== CSE2 (Mediator of RNA polymerase II transcription subunit 9) in Saccharomyces cerevisiae ==

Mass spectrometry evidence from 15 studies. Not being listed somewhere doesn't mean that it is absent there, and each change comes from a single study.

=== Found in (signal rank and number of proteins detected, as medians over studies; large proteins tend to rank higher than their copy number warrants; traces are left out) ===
cultured cells  no. 2300 of 3900 (13 studies, middle half 1900 to 2500)

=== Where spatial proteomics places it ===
nucleus  yeast cells

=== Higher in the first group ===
ups1Δ vs wild type [Saccharomyces cerevisiae cells grown in synthetic complete glucose medium]: 1.9x (n=4)

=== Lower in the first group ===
oleate vs glucose as carbon source [whole cells of Saccharomyces cerevisiae strain BY4741]: 2.2x (n=4)